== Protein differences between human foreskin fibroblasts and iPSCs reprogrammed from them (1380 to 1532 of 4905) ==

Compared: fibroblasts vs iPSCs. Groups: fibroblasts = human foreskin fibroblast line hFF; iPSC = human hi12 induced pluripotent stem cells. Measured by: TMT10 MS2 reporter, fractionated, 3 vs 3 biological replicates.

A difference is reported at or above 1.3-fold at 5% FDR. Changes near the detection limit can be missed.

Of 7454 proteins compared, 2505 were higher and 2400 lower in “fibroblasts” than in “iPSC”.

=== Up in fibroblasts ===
{"gene name": "TPM1", "description": "", "factor": "3.5-fold", "consistent replicates": "3/3", "q": 0.0003}
{"gene name": "RRAGA/RRAGB", "description": "Ras-related GTP-binding protein A", "factor": "3.5-fold", "consistent replicates": "3/3", "q": "3e-06"}
{"gene name": "RPS6KA4", "description": "Ribosomal protein S6 kinase alpha-4", "factor": "3.5-fold", "consistent replicates": "3/3", "q": "3e-06"}
{"gene name": "RAB23", "description": "Ras-related protein Rab-23", "factor": "3.5-fold", "consistent replicates": "3/3", "q": "4e-05"}
{"gene name": "RHOC", "description": "Rho-related GTP-binding protein RhoC", "factor": "3.5-fold", "consistent replicates": "3/3", "q": "6e-07"}
{"gene name": "NPTN", "description": "Neuroplastin", "factor": "3.5-fold", "consistent replicates": "3/3", "q": "3e-06"}
{"gene name": "TXNRD2", "description": "Thioredoxin reductase 2, mitochondrial", "factor": "3.5-fold", "consistent replicates": "3/3", "q": "2e-06"}
{"gene name": "RELL1", "description": "RELT-like protein 1", "factor": "3.5-fold", "consistent replicates": "3/3", "q": "3e-05"}
{"gene name": "TPM2", "description": "Tropomyosin beta chain", "factor": "3.5-fold", "consistent replicates": "3/3", "q": "2e-05"}
{"gene name": "EPM2AIP1", "description": "EPM2A-interacting protein 1", "factor": "3.5-fold", "consistent replicates": "3/3", "q": "2e-05"}
{"gene name": "COLGALT1", "description": "Procollagen galactosyltransferase 1", "factor": "3.5-fold", "consistent replicates": "3/3", "q": "5e-05"}
{"gene name": "PLCD3", "description": "1-phosphatidylinositol 4,5-bisphosphate phosphodiesterase delta-3", "factor": "3.5-fold", "consistent replicates": "3/3", "q": 0.01}
{"gene name": "CLIP1", "description": "CAP-Gly domain-containing linker protein 1", "factor": "3.5-fold", "consistent replicates": "3/3", "q": "9e-07"}
{"gene name": "CPE", "description": "Carboxypeptidase E", "factor": "3.5-fold", "consistent replicates": "3/3", "q": 0.02}
{"gene name": "SGPP1", "description": "Sphingosine-1-phosphate phosphatase 1", "factor": "3.5-fold", "consistent replicates": "3/3", "q": "1e-05"}
{"gene name": "LIMS1", "description": "LIM and senescent cell antigen-like-containing domain protein 1", "factor": "3.5-fold", "consistent replicates": "3/3", "q": "7e-07"}
{"gene name": "RAB22A", "description": "Ras-related protein Rab-22A", "factor": "3.5-fold", "consistent replicates": "3/3", "q": 0.0008}
{"gene name": "MYO1D", "description": "Unconventional myosin-Id", "factor": "3.5-fold", "consistent replicates": "3/3", "q": "7e-07"}
{"gene name": "PSTPIP2", "description": "Proline-serine-threonine phosphatase-interacting protein 2", "factor": "3.5-fold", "consistent replicates": "3/3", "q": "9e-05"}
{"gene name": "MEAK7", "description": "MTOR-associated protein MEAK7", "factor": "3.5-fold", "consistent replicates": "3/3", "q": "3e-05"}
{"gene name": "COMMD4", "description": "COMM domain-containing protein 4", "factor": "3.5-fold", "consistent replicates": "3/3", "q": "1e-06"}
{"gene name": "NFATC4", "description": "Nuclear factor of activated T-cells, cytoplasmic 4", "factor": "3.5-fold", "consistent replicates": "3/3", "q": 0.0002}
{"gene name": "MACROD1", "description": "ADP-ribose glycohydrolase MACROD1", "factor": "3.5-fold", "consistent replicates": "3/3", "q": "1e-05"}
{"gene name": "GPCPD1", "description": "Glycerophosphocholine phosphodiesterase GPCPD1", "factor": "3.5-fold", "consistent replicates": "3/3", "q": 0.0001}
{"gene name": "ADAM15", "description": "Disintegrin and metalloproteinase domain-containing protein 15", "factor": "3.5-fold", "consistent replicates": "3/3", "q": "5e-05"}
{"gene name": "DECR1", "description": "2,4-dienoyl-CoA reductase [(3E)-enoyl-CoA-producing], mitochondrial", "factor": "3.5-fold", "consistent replicates": "3/3", "q": "5e-07"}
{"gene name": "S100A10", "description": "Protein S100-A10", "factor": "3.5-fold", "consistent replicates": "3/3", "q": 0.001}
{"gene name": "SMTN", "description": "Smoothelin", "factor": "3.5-fold", "consistent replicates": "3/3", "q": "7e-07"}
{"gene name": "BNIP3", "description": "BCL2/adenovirus E1B 19 kDa protein-interacting protein 3", "factor": "3.5-fold", "consistent replicates": "3/3", "q": 0.0002}
{"gene name": "SPG21", "description": "Maspardin", "factor": "3.5-fold", "consistent replicates": "3/3", "q": "6e-06"}
{"gene name": "MYL12A/MYL12B", "description": "Myosin regulatory light chain 12A", "factor": "3.5-fold", "consistent replicates": "3/3", "q": 0.0007}
{"gene name": "ACTN1", "description": "Alpha-actinin-1", "factor": "3.5-fold", "consistent replicates": "3/3", "q": "1e-06"}
{"gene name": "LPCAT2", "description": "Lysophosphatidylcholine acyltransferase 2", "factor": "3.4-fold", "consistent replicates": "3/3", "q": "7e-06"}
{"gene name": "HOMER3", "description": "Homer protein homolog 3", "factor": "3.4-fold", "consistent replicates": "3/3", "q": "2e-06"}
{"gene name": "IFT20", "description": "Intraflagellar transport protein 20 homolog", "factor": "3.4-fold", "consistent replicates": "3/3", "q": 0.001}
{"gene name": "EPB41L3", "description": "Band 4.1-like protein 3", "factor": "3.4-fold", "consistent replicates": "3/3", "q": 0.0002}
{"gene name": "ATOX1", "description": "Copper transport protein ATOX1", "factor": "3.4-fold", "consistent replicates": "3/3", "q": 0.0005}
{"gene name": "TAOK3", "description": "Serine/threonine-protein kinase TAO3", "factor": "3.4-fold", "consistent replicates": "3/3", "q": 0.0001}
{"gene name": "TCIRG1", "description": "V-type proton ATPase 116 kDa subunit a 3", "factor": "3.4-fold", "consistent replicates": "3/3", "q": 0.05}
{"gene name": "CCND1", "description": "G1/S-specific cyclin-D1", "factor": "3.4-fold", "consistent replicates": "3/3", "q": "9e-06"}
{"gene name": "P4HB", "description": "Protein disulfide-isomerase", "factor": "3.4-fold", "consistent replicates": "3/3", "q": "4e-07"}
{"gene name": "EHD1", "description": "EH domain-containing protein 1", "factor": "3.4-fold", "consistent replicates": "3/3", "q": "3e-06"}
{"gene name": "HERC4", "description": "Probable E3 ubiquitin-protein ligase HERC4", "factor": "3.4-fold", "consistent replicates": "3/3", "q": "3e-06"}
{"gene name": "LZIC", "description": "Protein LZIC", "factor": "3.4-fold", "consistent replicates": "3/3", "q": 0.0003}
{"gene name": "MET", "description": "Hepatocyte growth factor receptor", "factor": "3.4-fold", "consistent replicates": "3/3", "q": "2e-05"}
{"gene name": "PAM", "description": "Peptidyl-glycine alpha-amidating monooxygenase", "factor": "3.4-fold", "consistent replicates": "3/3", "q": "3e-06"}
{"gene name": "UEVLD", "description": "Ubiquitin-conjugating enzyme E2 variant 3", "factor": "3.4-fold", "consistent replicates": "3/3", "q": "1e-05"}
{"gene name": "SDC4", "description": "Syndecan-4", "factor": "3.4-fold", "consistent replicates": "3/3", "q": "3e-06"}
{"gene name": "TYMP", "description": "Thymidine phosphorylase", "factor": "3.4-fold", "consistent replicates": "3/3", "q": 0.01}
{"gene name": "EFNB1", "description": "Ephrin-B1", "factor": "3.4-fold", "consistent replicates": "3/3", "q": 0.0003}
{"gene name": "SLC2A10", "description": "Solute carrier family 2, facilitated glucose transporter member 10", "factor": "3.4-fold", "consistent replicates": "3/3", "q": 0.0001}
{"gene name": "SPPL2A", "description": "Signal peptide peptidase-like 2A", "factor": "3.4-fold", "consistent replicates": "3/3", "q": "4e-06"}
{"gene name": "TMEM192", "description": "Transmembrane protein 192", "factor": "3.4-fold", "consistent replicates": "3/3", "q": "1e-05"}
{"gene name": "ARL4C", "description": "ADP-ribosylation factor-like protein 4C", "factor": "3.4-fold", "consistent replicates": "3/3", "q": 0.0001}
{"gene name": "RAP1GDS1", "description": "Rap1 GTPase-GDP dissociation stimulator 1", "factor": "3.4-fold", "consistent replicates": "3/3", "q": "2e-06"}
{"gene name": "CLIC4", "description": "Chloride intracellular channel protein 4", "factor": "3.4-fold", "consistent replicates": "3/3", "q": 0.0002}
{"gene name": "TMEM65", "description": "Transmembrane protein 65", "factor": "3.4-fold", "consistent replicates": "3/3", "q": "6e-05"}
{"gene name": "ACTN4", "description": "Alpha-actinin-4", "factor": "3.4-fold", "consistent replicates": "3/3", "q": "6e-07"}
{"gene name": "SOD2", "description": "Superoxide dismutase [Mn], mitochondrial", "factor": "3.4-fold", "consistent replicates": "3/3", "q": "4e-05"}
{"gene name": "TRIOBP", "description": "TRIO and F-actin-binding protein", "factor": "3.3-fold", "consistent replicates": "3/3", "q": "1e-06"}
{"gene name": "GLT8D1", "description": "Glycosyltransferase 8 domain-containing protein 1", "factor": "3.3-fold", "consistent replicates": "3/3", "q": 0.0002}
{"gene name": "PRKAA1", "description": "5'-AMP-activated protein kinase catalytic subunit alpha-1", "factor": "3.3-fold", "consistent replicates": "3/3", "q": "6e-07"}
{"gene name": "NAGK", "description": "N-acetyl-D-glucosamine kinase", "factor": "3.3-fold", "consistent replicates": "3/3", "q": "2e-06"}
{"gene name": "COMMD5", "description": "COMM domain-containing protein 5", "factor": "3.3-fold", "consistent replicates": "3/3", "q": "9e-06"}
{"gene name": "YAF2", "description": "YY1-associated factor 2", "factor": "3.3-fold", "consistent replicates": "3/3", "q": 0.0004}
{"gene name": "POGLUT3", "description": "Protein O-glucosyltransferase 3", "factor": "3.3-fold", "consistent replicates": "3/3", "q": "9e-07"}
{"gene name": "PHLDA1", "description": "Pleckstrin homology-like domain family A member 1", "factor": "3.3-fold", "consistent replicates": "3/3", "q": "2e-06"}
{"gene name": "SCARF2", "description": "Scavenger receptor class F member 2", "factor": "3.3-fold", "consistent replicates": "3/3", "q": "1e-05"}
{"gene name": "CLTB", "description": "Clathrin light chain B", "factor": "3.3-fold", "consistent replicates": "3/3", "q": 0.0001}
{"gene name": "LOXL4", "description": "Lysyl oxidase homolog 4", "factor": "3.3-fold", "consistent replicates": "3/3", "q": "2e-05"}
{"gene name": "LRP10", "description": "Low-density lipoprotein receptor-related protein 10", "factor": "3.3-fold", "consistent replicates": "3/3", "q": "3e-06"}
{"gene name": "ARF4", "description": "ADP-ribosylation factor 4", "factor": "3.3-fold", "consistent replicates": "3/3", "q": 0.0001}
{"gene name": "VAMP7", "description": "Vesicle-associated membrane protein 7", "factor": "3.3-fold", "consistent replicates": "3/3", "q": 0.0006}
{"gene name": "EML3", "description": "Echinoderm microtubule-associated protein-like 3", "factor": "3.3-fold", "consistent replicates": "3/3", "q": "2e-06"}
{"gene name": "WASHC4", "description": "WASH complex subunit 4", "factor": "3.3-fold", "consistent replicates": "3/3", "q": "1e-05"}
{"gene name": "C11orf54", "description": "Ester hydrolase C11orf54", "factor": "3.3-fold", "consistent replicates": "3/3", "q": 0.002}

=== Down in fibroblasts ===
{"gene name": "C11orf98", "name": "Uncharacterized protein C11orf98", "factor": "2.4-fold", "consistent replicates": "3/3", "q": "4e-06"}
{"gene name": "FAR2", "name": "Fatty acyl-CoA reductase 2", "factor": "2.4-fold", "consistent replicates": "3/3", "q": 0.0002}
{"gene name": "AGPAT5", "name": "1-acyl-sn-glycerol-3-phosphate acyltransferase epsilon", "factor": "2.4-fold", "consistent replicates": "3/3", "q": "1e-05"}
{"gene name": "PLCH1", "name": "1-phosphatidylinositol 4,5-bisphosphate phosphodiesterase eta-1", "factor": "2.4-fold", "consistent replicates": "3/3", "q": 0.0006}
{"gene name": "GGT1/GGT3P/GGT2P", "name": "Glutathione hydrolase 1 proenzyme", "factor": "2.4-fold", "consistent replicates": "3/3", "q": 0.0001}
{"gene name": "FBXL19", "name": "F-box/LRR-repeat protein 19", "factor": "2.4-fold", "consistent replicates": "3/3", "q": 0.0002}
{"gene name": "SARS2", "name": "Serine--tRNA ligase, mitochondrial", "factor": "2.4-fold", "consistent replicates": "3/3", "q": "3e-06"}
{"gene name": "TAF6", "name": "Transcription initiation factor TFIID subunit 6", "factor": "2.4-fold", "consistent replicates": "3/3", "q": "6e-06"}
{"gene name": "SMARCA5", "name": "SWI/SNF-related matrix-associated actin-dependent regulator of chromatin subfamily A member 5", "factor": "2.4-fold", "consistent replicates": "3/3", "q": "3e-06"}
{"gene name": "SNAPC2", "name": "snRNA-activating protein complex subunit 2", "factor": "2.4-fold", "consistent replicates": "2/2", "q": 0.01}
{"gene name": "GSE1", "name": "Genetic suppressor element 1", "factor": "2.4-fold", "consistent replicates": "3/3", "q": 0.0003}
{"gene name": "DZIP3", "name": "E3 ubiquitin-protein ligase DZIP3", "factor": "2.4-fold", "consistent replicates": "3/3", "q": "1e-05"}
{"gene name": "TIMELESS", "name": "Protein timeless homolog", "factor": "2.4-fold", "consistent replicates": "3/3", "q": "1e-05"}
{"gene name": "WDR62", "name": "WD repeat-containing protein 62", "factor": "2.4-fold", "consistent replicates": "3/3", "q": 0.0002}
{"gene name": "GPBP1", "name": "Vasculin", "factor": "2.4-fold", "consistent replicates": "3/3", "q": 0.002}
{"gene name": "NOVA2", "name": "RNA-binding protein Nova-2", "factor": "2.4-fold", "consistent replicates": "3/3", "q": 0.002}
{"gene name": "INPP5B", "name": "Type II inositol 1,4,5-trisphosphate 5-phosphatase", "factor": "2.4-fold", "consistent replicates": "3/3", "q": "1e-05"}
{"gene name": "TMT1B", "name": "Thiol S-methyltransferase TMT1B", "factor": "2.4-fold", "consistent replicates": "3/3", "q": 0.002}
{"gene name": "STMN3", "name": "Stathmin-3", "factor": "2.4-fold", "consistent replicates": "3/3", "q": 0.006}
{"gene name": "SENP2", "name": "Sentrin-specific protease 2", "factor": "2.4-fold", "consistent replicates": "3/3", "q": 0.0005}
{"gene name": "PIN4", "name": "Peptidyl-prolyl cis-trans isomerase NIMA-interacting 4", "factor": "2.4-fold", "consistent replicates": "3/3", "q": 0.0001}
{"gene name": "ISYNA1", "name": "Inositol-3-phosphate synthase 1", "factor": "2.4-fold", "consistent replicates": "3/3", "q": "7e-06"}
{"gene name": "PHF8", "name": "Histone lysine demethylase PHF8", "factor": "2.4-fold", "consistent replicates": "3/3", "q": "8e-05"}
{"gene name": "RNF2", "name": "E3 ubiquitin-protein ligase RING2", "factor": "2.4-fold", "consistent replicates": "3/3", "q": "4e-05"}
{"gene name": "DPH2", "name": "2-(3-amino-3-carboxypropyl)histidine synthase subunit 2", "factor": "2.4-fold", "consistent replicates": "3/3", "q": 0.0009}
{"gene name": "ZNF808", "name": "Zinc finger protein 808", "factor": "2.4-fold", "consistent replicates": "3/3", "q": 0.0008}
{"gene name": "ARMCX2", "name": "Armadillo repeat-containing X-linked protein 2", "factor": "2.4-fold", "consistent replicates": "3/3", "q": "4e-06"}
{"gene name": "PSMC3IP", "name": "Homologous-pairing protein 2 homolog", "factor": "2.4-fold", "consistent replicates": "3/3", "q": 0.0001}
{"gene name": "MCM5", "name": "DNA replication licensing factor MCM5", "factor": "2.4-fold", "consistent replicates": "3/3", "q": 0.0002}
{"gene name": "WEE1", "name": "Wee1-like protein kinase", "factor": "2.4-fold", "consistent replicates": "3/3", "q": 0.0002}
{"gene name": "DHCR24", "name": "Delta(24)-sterol reductase", "factor": "2.4-fold", "consistent replicates": "3/3", "q": "2e-06"}
{"gene name": "UGP2", "name": "UTP--glucose-1-phosphate uridylyltransferase", "factor": "2.4-fold", "consistent replicates": "3/3", "q": "1e-06"}
{"gene name": "TIMM13", "name": "Mitochondrial import inner membrane translocase subunit Tim13", "factor": "2.4-fold", "consistent replicates": "3/3", "q": "2e-05"}
{"gene name": "AGRN", "name": "Agrin", "factor": "2.4-fold", "consistent replicates": "3/3", "q": "8e-06"}
{"gene name": "GALNT7", "name": "N-acetylgalactosaminyltransferase 7", "factor": "2.4-fold", "consistent replicates": "3/3", "q": "5e-06"}
{"gene name": "LRBA", "name": "Lipopolysaccharide-responsive and beige-like anchor protein", "factor": "2.4-fold", "consistent replicates": "3/3", "q": "2e-06"}
{"gene name": "CCNL2", "name": "Cyclin-L2", "factor": "2.4-fold", "consistent replicates": "3/3", "q": 0.0001}
{"gene name": "KDM3A", "name": "Lysine-specific demethylase 3A", "factor": "2.4-fold", "consistent replicates": "3/3", "q": "4e-05"}
{"gene name": "ZSCAN21", "name": "Zinc finger and SCAN domain-containing protein 21", "factor": "2.4-fold", "consistent replicates": "3/3", "q": 0.02}
{"gene name": "ZNF773/ZNF419/ZNF594", "name": "Zinc finger protein 773", "factor": "2.4-fold", "consistent replicates": "3/3", "q": 0.02}
{"gene name": "PPM1B", "name": "Protein phosphatase 1B", "factor": "2.4-fold", "consistent replicates": "3/3", "q": "3e-06"}
{"gene name": "PIK3C2B", "name": "Phosphatidylinositol 4-phosphate 3-kinase C2 domain-containing subunit beta", "factor": "2.4-fold", "consistent replicates": "3/3", "q": 0.008}
{"gene name": "AAMP", "name": "Angio-associated migratory cell protein", "factor": "2.4-fold", "consistent replicates": "3/3", "q": "6e-06"}
{"gene name": "FAM76B", "name": "Protein FAM76B", "factor": "2.4-fold", "consistent replicates": "3/3", "q": 0.004}
{"gene name": "SLC16A1", "name": "Monocarboxylate transporter 1", "factor": "2.4-fold", "consistent replicates": "3/3", "q": 0.002}
{"gene name": "POLA1", "name": "DNA polymerase alpha catalytic subunit", "factor": "2.4-fold", "consistent replicates": "3/3", "q": "7e-06"}
{"gene name": "UNG", "name": "Uracil-DNA glycosylase", "factor": "2.4-fold", "consistent replicates": "3/3", "q": "9e-05"}
{"gene name": "KDM5B", "name": "Lysine-specific demethylase 5B", "factor": "2.4-fold", "consistent replicates": "3/3", "q": "1e-05"}
{"gene name": "SKP2", "name": "S-phase kinase-associated protein 2", "factor": "2.4-fold", "consistent replicates": "3/3", "q": 0.0001}
{"gene name": "UBE2G1", "name": "Ubiquitin-conjugating enzyme E2 G1", "factor": "2.4-fold", "consistent replicates": "3/3", "q": "1e-05"}
{"gene name": "KLHDC4", "name": "Kelch domain-containing protein 4", "factor": "2.4-fold", "consistent replicates": "3/3", "q": 0.0004}
{"gene name": "CARMIL1", "name": "F-actin-uncapping protein LRRC16A", "factor": "2.4-fold", "consistent replicates": "3/3", "q": "8e-06"}
{"gene name": "PAGR1", "name": "PAXIP1-associated glutamate-rich protein 1", "factor": "2.4-fold", "consistent replicates": "3/3", "q": 0.0002}
{"gene name": "SAAL1", "name": "Protein SAAL1", "factor": "2.4-fold", "consistent replicates": "3/3", "q": 0.0001}
{"gene name": "SEL1L3", "name": "Protein sel-1 homolog 3", "factor": "2.4-fold", "consistent replicates": "3/3", "q": 0.007}
{"gene name": "LRRC20", "name": "Leucine-rich repeat-containing protein 20", "factor": "2.4-fold", "consistent replicates": "3/3", "q": 0.02}
{"gene name": "PUS3", "name": "tRNA pseudouridine(38/39) synthase", "factor": "2.4-fold", "consistent replicates": "3/3", "q": 0.001}
{"gene name": "SUZ12", "name": "Polycomb protein SUZ12", "factor": "2.4-fold", "consistent replicates": "3/3", "q": 0.0001}
{"gene name": "LYAR", "name": "Cell growth-regulating nucleolar protein", "factor": "2.4-fold", "consistent replicates": "3/3", "q": "4e-06"}
{"gene name": "SURF2", "name": "Surfeit locus protein 2", "factor": "2.4-fold", "consistent replicates": "3/3", "q": 0.001}
{"gene name": "WDCP", "name": "WD repeat and coiled-coil-containing protein", "factor": "2.4-fold", "consistent replicates": "3/3", "q": "8e-06"}
{"gene name": "HIC2", "name": "Hypermethylated in cancer 2 protein", "factor": "2.3-fold", "consistent replicates": "3/3", "q": 0.001}
{"gene name": "TTLL12", "name": "Tubulin--tyrosine ligase-like protein 12", "factor": "2.3-fold", "consistent replicates": "3/3", "q": "4e-06"}
{"gene name": "ASB3", "name": "Ankyrin repeat and SOCS box protein 3", "factor": "2.3-fold", "consistent replicates": "3/3", "q": 0.001}
{"gene name": "POLE", "name": "DNA polymerase epsilon catalytic subunit A", "factor": "2.3-fold", "consistent replicates": "3/3", "q": "2e-05"}
{"gene name": "ZNHIT6", "name": "Box C/D snoRNA protein 1", "factor": "2.3-fold", "consistent replicates": "3/3", "q": "2e-05"}
{"gene name": "CPXM1", "name": "Probable carboxypeptidase X1", "factor": "2.3-fold", "consistent replicates": "3/3", "q": 0.003}
{"gene name": "TSEN2", "name": "tRNA-splicing endonuclease subunit Sen2", "factor": "2.3-fold", "consistent replicates": "3/3", "q": 0.0006}
{"gene name": "CDKAL1", "name": "Threonylcarbamoyladenosine tRNA methylthiotransferase", "factor": "2.3-fold", "consistent replicates": "3/3", "q": "1e-05"}
{"gene name": "SOX11", "name": "Transcription factor SOX-11", "factor": "2.3-fold", "consistent replicates": "3/3", "q": 0.0006}
{"gene name": "HMGA1", "name": "High mobility group protein HMG-I/HMG-Y", "factor": "2.3-fold", "consistent replicates": "3/3", "q": 0.01}
{"gene name": "NOVA1", "name": "RNA-binding protein Nova-1", "factor": "2.3-fold", "consistent replicates": "3/3", "q": "4e-05"}
{"gene name": "POLD3", "name": "DNA polymerase delta subunit 3", "factor": "2.3-fold", "consistent replicates": "3/3", "q": "2e-05"}
{"gene name": "PHLPP1", "name": "PH domain leucine-rich repeat-containing protein phosphatase 1", "factor": "2.3-fold", "consistent replicates": "3/3", "q": "7e-05"}
{"gene name": "ING1", "name": "Inhibitor of growth protein 1", "factor": "2.3-fold", "consistent replicates": "3/3", "q": 0.0004}
{"gene name": "UBE2O", "name": "(E3-independent) E2 ubiquitin-conjugating enzyme", "factor": "2.3-fold", "consistent replicates": "3/3", "q": "4e-06"}
{"gene name": "CXXC5", "name": "CXXC-type zinc finger protein 5", "factor": "2.3-fold", "consistent replicates": "3/3", "q": 0.0008}